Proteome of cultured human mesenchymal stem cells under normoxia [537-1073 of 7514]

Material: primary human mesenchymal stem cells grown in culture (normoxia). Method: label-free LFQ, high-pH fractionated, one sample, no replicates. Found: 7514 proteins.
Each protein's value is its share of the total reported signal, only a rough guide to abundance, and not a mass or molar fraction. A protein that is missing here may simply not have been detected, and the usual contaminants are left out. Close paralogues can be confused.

{"gene": "PYGB", "abundance (%)": 0.034}
{"gene": "LRPPRC", "abundance (%)": 0.034}
{"gene": "SARS1", "abundance (%)": 0.034}
{"gene": "COL5A2", "abundance (%)": 0.034}
{"gene": "UAP1", "abundance (%)": 0.034}
{"gene": "CIRBP", "abundance (%)": 0.034}
{"gene": "PGLS", "abundance (%)": 0.034}
{"gene": "TUBB4A", "abundance (%)": 0.033}
{"gene": "CFL2", "abundance (%)": 0.033}
{"gene": "ALDH18A1", "abundance (%)": 0.033}
{"gene": "CKAP5", "abundance (%)": 0.033}
{"gene": "BCLAF1", "abundance (%)": 0.033}
{"gene": "FKBP4", "abundance (%)": 0.033}
{"gene": "SF3B2", "abundance (%)": 0.033}
{"gene": "NANS", "abundance (%)": 0.033}
{"gene": "USP14", "abundance (%)": 0.033}
{"gene": "AIMP1", "abundance (%)": 0.033}
{"gene": "NSF", "abundance (%)": 0.033}
{"gene": "ABCF1", "abundance (%)": 0.033}
{"gene": "ILK", "abundance (%)": 0.033}
{"gene": "RAB1A", "abundance (%)": 0.033}
{"gene": "ACTA2/ACTG2", "abundance (%)": 0.033}
{"gene": "DDX21", "abundance (%)": 0.033}
{"gene": "BAG2", "abundance (%)": 0.033}
{"gene": "BTF3", "abundance (%)": 0.033}
{"gene": "HNRNPR", "abundance (%)": 0.033}
{"gene": "EIF1", "abundance (%)": 0.033}
{"gene": "NEXN", "abundance (%)": 0.032}
{"gene": "PCMT1", "abundance (%)": 0.032}
{"gene": "GMPS", "abundance (%)": 0.032}
{"gene": "SF3B3", "abundance (%)": 0.032}
{"gene": "GLS", "abundance (%)": 0.032}
{"gene": "PFKL", "abundance (%)": 0.032}
{"gene": "BLVRA", "abundance (%)": 0.032}
{"gene": "GFPT1", "abundance (%)": 0.032}
{"gene": "RPL22", "abundance (%)": 0.032}
{"gene": "GNAI2", "abundance (%)": 0.032}
{"gene": "KHDRBS1", "abundance (%)": 0.032}
{"gene": "CAD", "abundance (%)": 0.032}
{"gene": "TNS1", "abundance (%)": 0.032}
{"gene": "RPLP1", "abundance (%)": 0.032}
{"gene": "MIF", "abundance (%)": 0.032}
{"gene": "TUBB8", "abundance (%)": 0.032}
{"gene": "THRAP3", "abundance (%)": 0.032}
{"gene": "SDF4", "abundance (%)": 0.031}
{"gene": "ANP32B", "abundance (%)": 0.031}
{"gene": "AHCY", "abundance (%)": 0.031}
{"gene": "ATP6V1B2", "abundance (%)": 0.031}
{"gene": "RPL27", "abundance (%)": 0.031}
{"gene": "RUVBL1", "abundance (%)": 0.031}
{"gene": "SERPINB6", "abundance (%)": 0.031}
{"gene": "UBR4", "abundance (%)": 0.031}
{"gene": "PLCB4", "abundance (%)": 0.031}
{"gene": "EHD1", "abundance (%)": 0.031}
{"gene": "PRDX4", "abundance (%)": 0.031}
{"gene": "MAP4K4", "abundance (%)": 0.031}
{"gene": "CYB5R3", "abundance (%)": 0.031}
{"gene": "FH", "abundance (%)": 0.031}
{"gene": "TNKS1BP1", "abundance (%)": 0.031}
{"gene": "PNP", "abundance (%)": 0.031}
{"gene": "HADHB", "abundance (%)": 0.031}
{"gene": "PYGL", "abundance (%)": 0.031}
{"gene": "MYL9", "abundance (%)": 0.031}
{"gene": "ARPC3", "abundance (%)": 0.031}
{"gene": "GLO1", "abundance (%)": 0.03}
{"gene": "ARPC5", "abundance (%)": 0.03}
{"gene": "PDLIM1", "abundance (%)": 0.03}
{"gene": "EIF2S1", "abundance (%)": 0.03}
{"gene": "PSMA4", "abundance (%)": 0.03}
{"gene": "ERH", "abundance (%)": 0.03}
{"gene": "MICAL2", "abundance (%)": 0.03}
{"gene": "SLC3A2", "abundance (%)": 0.03}
{"gene": "FAM120A", "abundance (%)": 0.03}
{"gene": "VPS35", "abundance (%)": 0.03}
{"gene": "PARP1", "abundance (%)": 0.03}
{"gene": "DLD", "abundance (%)": 0.029}
{"gene": "HNRNPUL2", "abundance (%)": 0.029}
{"gene": "LIMS1", "abundance (%)": 0.029}
{"gene": "SNRNP70", "abundance (%)": 0.029}
{"gene": "ATOX1", "abundance (%)": 0.029}
{"gene": "AKR1A1", "abundance (%)": 0.029}
{"gene": "KCTD12", "abundance (%)": 0.029}
{"gene": "OPTN", "abundance (%)": 0.029}
{"gene": "HNRNPA0", "abundance (%)": 0.029}
{"gene": "PXDN", "abundance (%)": 0.029}
{"gene": "CMPK1", "abundance (%)": 0.029}
{"gene": "PSAP", "abundance (%)": 0.029}
{"gene": "ACAA2", "abundance (%)": 0.029}
{"gene": "DNM1L", "abundance (%)": 0.029}
{"gene": "PSMA2", "abundance (%)": 0.029}
{"gene": "RPL35", "abundance (%)": 0.029}
{"gene": "ETFB", "abundance (%)": 0.029}
{"gene": "CARS1", "abundance (%)": 0.029}
{"gene": "AK2", "abundance (%)": 0.029}
{"gene": "ZC3HAV1", "abundance (%)": 0.029}
{"gene": "TPP2", "abundance (%)": 0.029}
{"gene": "CDV3", "abundance (%)": 0.029}
{"gene": "B2M", "abundance (%)": 0.028}
{"gene": "RPS27L", "abundance (%)": 0.028}
{"gene": "PFAS", "abundance (%)": 0.028}
{"gene": "DDX17", "abundance (%)": 0.028}
{"gene": "MAP2K1", "abundance (%)": 0.028}
{"gene": "PPP1R18", "abundance (%)": 0.028}
{"gene": "SUMO2", "abundance (%)": 0.028}
{"gene": "SEC24D", "abundance (%)": 0.028}
{"gene": "PDLIM2", "abundance (%)": 0.028}
{"gene": "SLC25A6", "abundance (%)": 0.028}
{"gene": "ATP6V1A", "abundance (%)": 0.028}
{"gene": "FKBP9", "abundance (%)": 0.028}
{"gene": "GOLGB1", "abundance (%)": 0.028}
{"gene": "ATXN2L", "abundance (%)": 0.028}
{"gene": "HARS1", "abundance (%)": 0.028}
{"gene": "CTNNB1", "abundance (%)": 0.028}
{"gene": "LRRFIP1", "abundance (%)": 0.028}
{"gene": "CAVIN3", "abundance (%)": 0.028}
{"gene": "EIF3D", "abundance (%)": 0.028}
{"gene": "MACROH2A1", "abundance (%)": 0.028}
{"gene": "LRRC47", "abundance (%)": 0.028}
{"gene": "ATP1A1", "abundance (%)": 0.027}
{"gene": "ARPC4", "abundance (%)": 0.027}
{"gene": "GLUD1", "abundance (%)": 0.027}
{"gene": "DST", "abundance (%)": 0.027}
{"gene": "ATL3", "abundance (%)": 0.027}
{"gene": "S100A13", "abundance (%)": 0.027}
{"gene": "FARSB", "abundance (%)": 0.027}
{"gene": "TBCB", "abundance (%)": 0.027}
{"gene": "RPL38", "abundance (%)": 0.027}
{"gene": "TXNL1", "abundance (%)": 0.027}
{"gene": "PRPF8", "abundance (%)": 0.027}
{"gene": "CACYBP", "abundance (%)": 0.027}
{"gene": "MYO1E", "abundance (%)": 0.027}
{"gene": "GBE1", "abundance (%)": 0.027}
{"gene": "PRKCA", "abundance (%)": 0.027}
{"gene": "EIF2A", "abundance (%)": 0.026}
{"gene": "CAPN1", "abundance (%)": 0.026}
{"gene": "CTNND1", "abundance (%)": 0.026}
{"gene": "IDH1", "abundance (%)": 0.026}
{"gene": "TLN2", "abundance (%)": 0.026}
{"gene": "RAD23B", "abundance (%)": 0.026}
{"gene": "RANGAP1", "abundance (%)": 0.026}
{"gene": "BAG3", "abundance (%)": 0.026}
{"gene": "RAP1B", "abundance (%)": 0.026}
{"gene": "EIF6", "abundance (%)": 0.026}
{"gene": "EIF4G2", "abundance (%)": 0.026}
{"gene": "PSMB7", "abundance (%)": 0.026}
{"gene": "HNRNPF", "abundance (%)": 0.026}
{"gene": "SH3GL1", "abundance (%)": 0.026}
{"gene": "LUZP1", "abundance (%)": 0.026}
{"gene": "PALM2AKAP2", "abundance (%)": 0.026}
{"gene": "FUBP1", "abundance (%)": 0.026}
{"gene": "EIF4B", "abundance (%)": 0.026}
{"gene": "EIF3G", "abundance (%)": 0.026}
{"gene": "RPS27A", "abundance (%)": 0.026}
{"gene": "RAB11B/RAB11A", "abundance (%)": 0.026}
{"gene": "CRIP2", "abundance (%)": 0.026}
{"gene": "PSMD4", "abundance (%)": 0.026}
{"gene": "NPLOC4", "abundance (%)": 0.026}
{"gene": "SMC4", "abundance (%)": 0.025}
{"gene": "NOMO2/NOMO3", "abundance (%)": 0.025}
{"gene": "PSMA3", "abundance (%)": 0.025}
{"gene": "CTPS1", "abundance (%)": 0.025}
{"gene": "UBA6", "abundance (%)": 0.025}
{"gene": "COX6B1", "abundance (%)": 0.025}
{"gene": "PSMD7", "abundance (%)": 0.025}
{"gene": "GRHPR", "abundance (%)": 0.025}
{"gene": "SF3A1", "abundance (%)": 0.025}
{"gene": "PSMD6", "abundance (%)": 0.025}
{"gene": "COPE", "abundance (%)": 0.025}
{"gene": "DYNC1I2", "abundance (%)": 0.025}
{"gene": "PLOD1", "abundance (%)": 0.025}
{"gene": "MAP7D1", "abundance (%)": 0.025}
{"gene": "HNRNPUL1", "abundance (%)": 0.025}
{"gene": "RAB7A", "abundance (%)": 0.025}
{"gene": "SNRNP200", "abundance (%)": 0.025}
{"gene": "DPP3", "abundance (%)": 0.025}
{"gene": "ETFA", "abundance (%)": 0.025}
{"gene": "PALS2", "abundance (%)": 0.025}
{"gene": "RBM14", "abundance (%)": 0.025}
{"gene": "SNX6", "abundance (%)": 0.025}
{"gene": "RSL1D1", "abundance (%)": 0.025}
{"gene": "AKR1B1", "abundance (%)": 0.025}
{"gene": "NACA", "abundance (%)": 0.025}
{"gene": "PEA15", "abundance (%)": 0.025}
{"gene": "NAPA", "abundance (%)": 0.025}
{"gene": "RTRAF", "abundance (%)": 0.025}
{"gene": "GOLGA3", "abundance (%)": 0.025}
{"gene": "SUPT16H", "abundance (%)": 0.025}
{"gene": "EIF5", "abundance (%)": 0.024}
{"gene": "TMPO", "abundance (%)": 0.024}
{"gene": "ANXA4", "abundance (%)": 0.024}
{"gene": "PRKAR1A", "abundance (%)": 0.024}
{"gene": "EFHD2", "abundance (%)": 0.024}
{"gene": "CLINT1", "abundance (%)": 0.024}
{"gene": "NOP56", "abundance (%)": 0.024}
{"gene": "SBDS", "abundance (%)": 0.024}
{"gene": "LTA4H", "abundance (%)": 0.024}
{"gene": "EGFR", "abundance (%)": 0.024}
{"gene": "CCN2", "abundance (%)": 0.024}
{"gene": "XPNPEP1", "abundance (%)": 0.024}
{"gene": "EIF3H", "abundance (%)": 0.024}
{"gene": "UBA2", "abundance (%)": 0.024}
{"gene": "SLK", "abundance (%)": 0.024}
{"gene": "BCAP31", "abundance (%)": 0.024}
{"gene": "S100A10", "abundance (%)": 0.024}
{"gene": "RAB10", "abundance (%)": 0.024}
{"gene": "SUGT1", "abundance (%)": 0.024}
{"gene": "EFTUD2", "abundance (%)": 0.024}
{"gene": "RPS24", "abundance (%)": 0.024}
{"gene": "SRP9", "abundance (%)": 0.024}
{"gene": "SAR1A", "abundance (%)": 0.024}
{"gene": "ALDH9A1", "abundance (%)": 0.024}
{"gene": "VDAC1", "abundance (%)": 0.024}
{"gene": "VDAC2", "abundance (%)": 0.023}
{"gene": "MTDH", "abundance (%)": 0.023}
{"gene": "SMC1A", "abundance (%)": 0.023}
{"gene": "SRRM2", "abundance (%)": 0.023}
{"gene": "NSUN2", "abundance (%)": 0.023}
{"gene": "CAT", "abundance (%)": 0.023}
{"gene": "PFDN2", "abundance (%)": 0.023}
{"gene": "PPP3CA", "abundance (%)": 0.023}
{"gene": "TRIM25", "abundance (%)": 0.023}
{"gene": "TARDBP", "abundance (%)": 0.023}
{"gene": "PRPS2", "abundance (%)": 0.023}
{"gene": "SNRPF", "abundance (%)": 0.023}
{"gene": "KPNA4", "abundance (%)": 0.023}
{"gene": "ELOC", "abundance (%)": 0.023}
{"gene": "GOT1", "abundance (%)": 0.023}
{"gene": "NAA15", "abundance (%)": 0.023}
{"gene": "RPN2", "abundance (%)": 0.022}
{"gene": "PSMD13", "abundance (%)": 0.022}
{"gene": "FSTL1", "abundance (%)": 0.022}
{"gene": "PAFAH1B1", "abundance (%)": 0.022}
{"gene": "AP2M1", "abundance (%)": 0.022}
{"gene": "TUBA1A", "abundance (%)": 0.022}
{"gene": "SNX2", "abundance (%)": 0.022}
{"gene": "ECH1", "abundance (%)": 0.022}
{"gene": "TMOD3", "abundance (%)": 0.022}
{"gene": "NSFL1C", "abundance (%)": 0.022}
{"gene": "FUBP3", "abundance (%)": 0.022}
{"gene": "LARP1", "abundance (%)": 0.022}
{"gene": "SPAG9", "abundance (%)": 0.022}
{"gene": "SEC22B", "abundance (%)": 0.022}
{"gene": "ACO2", "abundance (%)": 0.022}
{"gene": "RNPEP", "abundance (%)": 0.022}
{"gene": "ECPAS", "abundance (%)": 0.022}
{"gene": "CPNE3", "abundance (%)": 0.022}
{"gene": "ADAR", "abundance (%)": 0.022}
{"gene": "MYO6", "abundance (%)": 0.022}
{"gene": "TXNDC17", "abundance (%)": 0.022}
{"gene": "DNM2", "abundance (%)": 0.022}
{"gene": "CNPY2", "abundance (%)": 0.022}
{"gene": "CAPZA2", "abundance (%)": 0.021}
{"gene": "ADSS2", "abundance (%)": 0.021}
{"gene": "ERP29", "abundance (%)": 0.021}
{"gene": "TXLNA", "abundance (%)": 0.021}
{"gene": "SNRPD2", "abundance (%)": 0.021}
{"gene": "SRP68", "abundance (%)": 0.021}
{"gene": "GOPC", "abundance (%)": 0.021}
{"gene": "ADD1", "abundance (%)": 0.021}
{"gene": "SERPINE2", "abundance (%)": 0.021}
{"gene": "SET", "abundance (%)": 0.021}
{"gene": "ACAT2", "abundance (%)": 0.021}
{"gene": "GNG12", "abundance (%)": 0.021}
{"gene": "ACADVL", "abundance (%)": 0.021}
{"gene": "PEAK1", "abundance (%)": 0.021}
{"gene": "HNRNPAB", "abundance (%)": 0.021}
{"gene": "SRP14", "abundance (%)": 0.021}
{"gene": "UFM1", "abundance (%)": 0.021}
{"gene": "BZW1", "abundance (%)": 0.021}
{"gene": "ALDH1L2", "abundance (%)": 0.021}
{"gene": "EML4", "abundance (%)": 0.021}
{"gene": "RAC2", "abundance (%)": 0.021}
{"gene": "ETF1", "abundance (%)": 0.021}
{"gene": "CHMP4B", "abundance (%)": 0.021}
{"gene": "FLII", "abundance (%)": 0.021}
{"gene": "VAPA", "abundance (%)": 0.021}
{"gene": "SDHA", "abundance (%)": 0.021}
{"gene": "HGS", "abundance (%)": 0.021}
{"gene": "PSMB6", "abundance (%)": 0.021}
{"gene": "SEPTIN6", "abundance (%)": 0.021}
{"gene": "GLRX3", "abundance (%)": 0.021}
{"gene": "AP3B1", "abundance (%)": 0.021}
{"gene": "IDH2", "abundance (%)": 0.021}
{"gene": "ROCK1", "abundance (%)": 0.021}
{"gene": "GLG1", "abundance (%)": 0.021}
{"gene": "CARHSP1", "abundance (%)": 0.021}
{"gene": "RALY", "abundance (%)": 0.021}
{"gene": "CAPG", "abundance (%)": 0.02}
{"gene": "SNX1", "abundance (%)": 0.02}
{"gene": "TRIOBP", "abundance (%)": 0.02}
{"gene": "PPP2CA", "abundance (%)": 0.02}
{"gene": "CLTB", "abundance (%)": 0.02}
{"gene": "DHX15", "abundance (%)": 0.02}
{"gene": "GOLGA2", "abundance (%)": 0.02}
{"gene": "ELAVL1", "abundance (%)": 0.02}
{"gene": "SIPA1L1", "abundance (%)": 0.02}
{"gene": "PAPSS1", "abundance (%)": 0.02}
{"gene": "LRPAP1", "abundance (%)": 0.02}
{"gene": "LUC7L2", "abundance (%)": 0.02}
{"gene": "SEC23IP", "abundance (%)": 0.02}
{"gene": "FNDC3B", "abundance (%)": 0.02}
{"gene": "TNPO1", "abundance (%)": 0.02}
{"gene": "IFI16", "abundance (%)": 0.02}
{"gene": "PRPF19", "abundance (%)": 0.02}
{"gene": "ANXA7", "abundance (%)": 0.02}
{"gene": "GSR", "abundance (%)": 0.02}
{"gene": "PXN", "abundance (%)": 0.02}
{"gene": "BCAT1", "abundance (%)": 0.02}
{"gene": "ENPP1", "abundance (%)": 0.02}
{"gene": "PFDN6", "abundance (%)": 0.02}
{"gene": "NUDC", "abundance (%)": 0.02}
{"gene": "RAB6A", "abundance (%)": 0.02}
{"gene": "DNAJA2", "abundance (%)": 0.02}
{"gene": "APRT", "abundance (%)": 0.02}
{"gene": "CNDP2", "abundance (%)": 0.02}
{"gene": "INF2", "abundance (%)": 0.02}
{"gene": "GDI1", "abundance (%)": 0.02}
{"gene": "ENG", "abundance (%)": 0.019}
{"gene": "ALDOC", "abundance (%)": 0.019}
{"gene": "CCAR2", "abundance (%)": 0.019}
{"gene": "RECQL", "abundance (%)": 0.019}
{"gene": "CEMIP", "abundance (%)": 0.019}
{"gene": "ILF2", "abundance (%)": 0.019}
{"gene": "SAE1", "abundance (%)": 0.019}
{"gene": "PRKAR2A", "abundance (%)": 0.019}
{"gene": "GLOD4", "abundance (%)": 0.019}
{"gene": "RB1CC1", "abundance (%)": 0.019}
{"gene": "PARVA", "abundance (%)": 0.019}
{"gene": "PDXK", "abundance (%)": 0.019}
{"gene": "STXBP1", "abundance (%)": 0.019}
{"gene": "EIF2S2", "abundance (%)": 0.019}
{"gene": "ARHGEF2", "abundance (%)": 0.019}
{"gene": "ANP32A", "abundance (%)": 0.019}
{"gene": "TWF1", "abundance (%)": 0.019}
{"gene": "FBL", "abundance (%)": 0.019}
{"gene": "DKC1", "abundance (%)": 0.019}
{"gene": "AGPS", "abundance (%)": 0.019}
{"gene": "SNRPD3", "abundance (%)": 0.019}
{"gene": "RPS4Y1", "abundance (%)": 0.019}
{"gene": "AK1", "abundance (%)": 0.019}
{"gene": "RAB1B", "abundance (%)": 0.019}
{"gene": "THBS1", "abundance (%)": 0.019}
{"gene": "UBE2N", "abundance (%)": 0.019}
{"gene": "PSMB1", "abundance (%)": 0.019}
{"gene": "GYS1", "abundance (%)": 0.019}
{"gene": "PDAP1", "abundance (%)": 0.019}
{"gene": "SUB1", "abundance (%)": 0.019}
{"gene": "JPT1", "abundance (%)": 0.019}
{"gene": "CCDC124", "abundance (%)": 0.019}
{"gene": "COMT", "abundance (%)": 0.019}
{"gene": "SSB", "abundance (%)": 0.019}
{"gene": "NUP153", "abundance (%)": 0.019}
{"gene": "CORO1B", "abundance (%)": 0.019}
{"gene": "ITGB5", "abundance (%)": 0.019}
{"gene": "GOLGA1", "abundance (%)": 0.019}
{"gene": "ROCK2", "abundance (%)": 0.019}
{"gene": "AIFM1", "abundance (%)": 0.019}
{"gene": "FHL3", "abundance (%)": 0.019}
{"gene": "SF1", "abundance (%)": 0.019}
{"gene": "ITGA11", "abundance (%)": 0.019}
{"gene": "PPME1", "abundance (%)": 0.019}
{"gene": "SRPRA", "abundance (%)": 0.019}
{"gene": "GNB2", "abundance (%)": 0.019}
{"gene": "SYNE1", "abundance (%)": 0.019}
{"gene": "NUDT5", "abundance (%)": 0.018}
{"gene": "ME1", "abundance (%)": 0.018}
{"gene": "AHNAK2", "abundance (%)": 0.018}
{"gene": "UBE2V1", "abundance (%)": 0.018}
{"gene": "PSMD12", "abundance (%)": 0.018}
{"gene": "EIF3E", "abundance (%)": 0.018}
{"gene": "DIAPH1", "abundance (%)": 0.018}
{"gene": "ATP5IF1", "abundance (%)": 0.018}
{"gene": "P3H3", "abundance (%)": 0.018}
{"gene": "SARNP", "abundance (%)": 0.018}
{"gene": "NOLC1", "abundance (%)": 0.018}
{"gene": "MBNL1", "abundance (%)": 0.018}
{"gene": "DNAJC8", "abundance (%)": 0.018}
{"gene": "SEC61B", "abundance (%)": 0.018}
{"gene": "ACIN1", "abundance (%)": 0.018}
{"gene": "AHSA1", "abundance (%)": 0.018}
{"gene": "GBP1", "abundance (%)": 0.018}
{"gene": "NAV1", "abundance (%)": 0.018}
{"gene": "SMC3", "abundance (%)": 0.018}
{"gene": "IPO9", "abundance (%)": 0.018}
{"gene": "RAB14", "abundance (%)": 0.018}
{"gene": "DDX6", "abundance (%)": 0.018}
{"gene": "SSBP1", "abundance (%)": 0.018}
{"gene": "CLIP1", "abundance (%)": 0.018}
{"gene": "RPS27", "abundance (%)": 0.018}
{"gene": "EMD", "abundance (%)": 0.018}
{"gene": "CAMK2D", "abundance (%)": 0.018}
{"gene": "METAP1", "abundance (%)": 0.018}
{"gene": "UBE2V2", "abundance (%)": 0.018}
{"gene": "CRIP1", "abundance (%)": 0.018}
{"gene": "ERP44", "abundance (%)": 0.018}
{"gene": "PDIA5", "abundance (%)": 0.017}
{"gene": "RAD50", "abundance (%)": 0.017}
{"gene": "PEPD", "abundance (%)": 0.017}
{"gene": "SEC16A", "abundance (%)": 0.017}
{"gene": "EIF3F", "abundance (%)": 0.017}
{"gene": "KIAA1217", "abundance (%)": 0.017}
{"gene": "PRPS1", "abundance (%)": 0.017}
{"gene": "HNRNPH3", "abundance (%)": 0.017}
{"gene": "DDX46", "abundance (%)": 0.017}
{"gene": "COLGALT1", "abundance (%)": 0.017}
{"gene": "NAP1L1", "abundance (%)": 0.017}
{"gene": "SSR4", "abundance (%)": 0.017}
{"gene": "IGFBP7", "abundance (%)": 0.017}
{"gene": "TFRC", "abundance (%)": 0.017}
{"gene": "PDCD5", "abundance (%)": 0.017}
{"gene": "HDGF", "abundance (%)": 0.017}
{"gene": "PYCR1", "abundance (%)": 0.017}
{"gene": "CSNK2B", "abundance (%)": 0.017}
{"gene": "PPM1G", "abundance (%)": 0.017}
{"gene": "SRP54", "abundance (%)": 0.017}
{"gene": "NASP", "abundance (%)": 0.017}
{"gene": "FAU", "abundance (%)": 0.017}
{"gene": "PYM1", "abundance (%)": 0.017}
{"gene": "PRPF6", "abundance (%)": 0.017}
{"gene": "GALK1", "abundance (%)": 0.017}
{"gene": "SNRPB", "abundance (%)": 0.017}
{"gene": "SRM", "abundance (%)": 0.017}
{"gene": "PABPC4", "abundance (%)": 0.017}
{"gene": "EIF3L", "abundance (%)": 0.017}
{"gene": "CHCHD3", "abundance (%)": 0.017}
{"gene": "NUCKS1", "abundance (%)": 0.017}
{"gene": "DDX19A", "abundance (%)": 0.017}
{"gene": "MCM7", "abundance (%)": 0.017}
{"gene": "ITIH4", "abundance (%)": 0.017}
{"gene": "SF3A3", "abundance (%)": 0.017}
{"gene": "GOLGA4", "abundance (%)": 0.017}
{"gene": "HMGA1", "abundance (%)": 0.017}
{"gene": "LOXL2", "abundance (%)": 0.017}
{"gene": "MAPK1", "abundance (%)": 0.017}
{"gene": "TBL2", "abundance (%)": 0.017}
{"gene": "FXR1", "abundance (%)": 0.017}
{"gene": "PFN2", "abundance (%)": 0.017}
{"gene": "SH3D19", "abundance (%)": 0.017}
{"gene": "ACOT7", "abundance (%)": 0.017}
{"gene": "DNAJB4", "abundance (%)": 0.017}
{"gene": "DNAJC7", "abundance (%)": 0.017}
{"gene": "TP53BP1", "abundance (%)": 0.017}
{"gene": "NUCB1", "abundance (%)": 0.017}
{"gene": "TRA2B", "abundance (%)": 0.016}
{"gene": "NCKAP1", "abundance (%)": 0.016}
{"gene": "LTBP2", "abundance (%)": 0.016}
{"gene": "PSMB2", "abundance (%)": 0.016}
{"gene": "CDC42BPB", "abundance (%)": 0.016}
{"gene": "TRIP10", "abundance (%)": 0.016}
{"gene": "RBBP7", "abundance (%)": 0.016}
{"gene": "SFXN1", "abundance (%)": 0.016}
{"gene": "DNAJA1", "abundance (%)": 0.016}
{"gene": "THY1", "abundance (%)": 0.016}
{"gene": "NUP93", "abundance (%)": 0.016}
{"gene": "RAB3GAP1", "abundance (%)": 0.016}
{"gene": "ATP2B4", "abundance (%)": 0.016}
{"gene": "HOOK3", "abundance (%)": 0.016}
{"gene": "ARFGAP3", "abundance (%)": 0.016}
{"gene": "TWF2", "abundance (%)": 0.016}
{"gene": "RBBP4", "abundance (%)": 0.016}
{"gene": "G3BP2", "abundance (%)": 0.016}
{"gene": "SRSF7", "abundance (%)": 0.016}
{"gene": "FARSA", "abundance (%)": 0.016}
{"gene": "NOP58", "abundance (%)": 0.016}
{"gene": "COPS4", "abundance (%)": 0.016}
{"gene": "ALDH7A1", "abundance (%)": 0.016}
{"gene": "TEP1", "abundance (%)": 0.016}
{"gene": "CCDC50", "abundance (%)": 0.016}
{"gene": "PUF60", "abundance (%)": 0.016}
{"gene": "CDC42BPA", "abundance (%)": 0.016}
{"gene": "EHD4", "abundance (%)": 0.016}
{"gene": "BOLA2", "abundance (%)": 0.016}
{"gene": "COPS2", "abundance (%)": 0.016}
{"gene": "LONP1", "abundance (%)": 0.016}
{"gene": "U2AF2", "abundance (%)": 0.016}
{"gene": "TMED10", "abundance (%)": 0.016}
{"gene": "USP9X", "abundance (%)": 0.016}
{"gene": "PPP5C", "abundance (%)": 0.016}
{"gene": "PIN1", "abundance (%)": 0.016}
{"gene": "XPO1", "abundance (%)": 0.016}
{"gene": "DYNC1LI1", "abundance (%)": 0.016}
{"gene": "BANF1", "abundance (%)": 0.016}
{"gene": "SRRT", "abundance (%)": 0.016}
{"gene": "LMAN1", "abundance (%)": 0.016}
{"gene": "PRPSAP1", "abundance (%)": 0.016}
{"gene": "ELOB", "abundance (%)": 0.016}
{"gene": "DDAH2", "abundance (%)": 0.016}
{"gene": "NIT2", "abundance (%)": 0.016}
{"gene": "CNP", "abundance (%)": 0.016}
{"gene": "ASPH", "abundance (%)": 0.015}
{"gene": "ADD3", "abundance (%)": 0.015}
{"gene": "GPX8", "abundance (%)": 0.015}
{"gene": "YLPM1", "abundance (%)": 0.015}
{"gene": "DECR1", "abundance (%)": 0.015}
{"gene": "RUFY1", "abundance (%)": 0.015}
{"gene": "ASS1", "abundance (%)": 0.015}
{"gene": "MCTS1", "abundance (%)": 0.015}
{"gene": "MCM6", "abundance (%)": 0.015}
{"gene": "UQCRC2", "abundance (%)": 0.015}
{"gene": "NOP2", "abundance (%)": 0.015}
{"gene": "PLOD3", "abundance (%)": 0.015}
{"gene": "HSD17B10", "abundance (%)": 0.015}
{"gene": "CHD4", "abundance (%)": 0.015}
{"gene": "ENO2", "abundance (%)": 0.015}
{"gene": "SEC24C", "abundance (%)": 0.015}
{"gene": "ARFIP1", "abundance (%)": 0.015}
{"gene": "MPRIP", "abundance (%)": 0.015}
{"gene": "NUP214", "abundance (%)": 0.015}
{"gene": "TAF15", "abundance (%)": 0.015}
{"gene": "ECHS1", "abundance (%)": 0.015}
{"gene": "SRSF2", "abundance (%)": 0.015}
{"gene": "COPZ2", "abundance (%)": 0.015}
{"gene": "PNPT1", "abundance (%)": 0.015}
{"gene": "PAFAH1B2", "abundance (%)": 0.015}
{"gene": "FAP", "abundance (%)": 0.015}
{"gene": "SKP1", "abundance (%)": 0.015}
{"gene": "SCFD1", "abundance (%)": 0.015}
{"gene": "RAPH1", "abundance (%)": 0.015}
{"gene": "PSPC1", "abundance (%)": 0.015}
{"gene": "H2BC21", "abundance (%)": 0.015}
{"gene": "TOP1", "abundance (%)": 0.015}
{"gene": "DNAJC3", "abundance (%)": 0.015}
{"gene": "NUTF2", "abundance (%)": 0.015}
{"gene": "XRN2", "abundance (%)": 0.015}
{"gene": "CDC5L", "abundance (%)": 0.015}
{"gene": "SWAP70", "abundance (%)": 0.015}
{"gene": "SH3GLB1", "abundance (%)": 0.015}
{"gene": "PACSIN2", "abundance (%)": 0.015}
{"gene": "UBA5", "abundance (%)": 0.015}
{"gene": "SRI", "abundance (%)": 0.015}
{"gene": "PFDN1", "abundance (%)": 0.015}
{"gene": "TUBA1C", "abundance (%)": 0.015}
{"gene": "CYFIP1", "abundance (%)": 0.014}
{"gene": "PCNP", "abundance (%)": 0.014}
{"gene": "APOD", "abundance (%)": 0.014}
{"gene": "SERPINB1", "abundance (%)": 0.014}
{"gene": "PRMT1", "abundance (%)": 0.014}